# RPC11, DNA-directed RNA polymerase III subunit RPC10 in Saccharomyces cerevisiae [Q04307]

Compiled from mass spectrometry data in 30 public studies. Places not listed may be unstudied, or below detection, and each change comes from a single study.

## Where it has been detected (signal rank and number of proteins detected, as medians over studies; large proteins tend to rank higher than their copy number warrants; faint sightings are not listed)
- colonies: no. 1100 of 2500 (1 study)
- cultured cells: no. 1900 of 3700 (27 studies, middle half 1400 to 2600)

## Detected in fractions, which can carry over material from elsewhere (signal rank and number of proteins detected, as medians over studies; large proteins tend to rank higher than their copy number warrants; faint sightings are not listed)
- cultured cells, 24,000 g pellet: no. 1000 of 3400 (1 study)

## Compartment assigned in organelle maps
- nucleus: yeast cells

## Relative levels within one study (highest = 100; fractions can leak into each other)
- fractions of cultured cells: 30 kDa filter retentate 100, 50 kDa filter retentate 52, 100 kDa filter retentate 26
- fractions of cultured cells: 24,000 g pellet 100, 12,000 g pellet 86, 78,000 g pellet 77, 6,000 g pellet 64, down to 3,000 g pellet 41

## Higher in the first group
- Saccharomyces cerevisiae cells | 2 h recovery vs YPE growth, wild type | 1.6× (n=3)
- whole cells of Saccharomyces cerevisiae strain BY4741 | oleate vs glucose as carbon source | 1.8× (n=4)

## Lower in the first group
- wild-type Saccharomyces cerevisiae cells grown in SCD medium | tunicamycin (4 h) vs untreated | 1.5× (n=4)
- Saccharomyces cerevisiae BY4741 cells | 2 h glycerol at 37°C vs glucose, wild type | 1.5× (n=4)
- Saccharomyces cerevisiae W303-derived yeast cells | pho81 deletion vs wild type, both under phosphate starvation | 1.7× (n=3)
- Saccharomyces cerevisiae W303-derived yeast cells | atg13 pho81 double deletion vs wild type, both under phosphate starvation | 1.6× (n=3)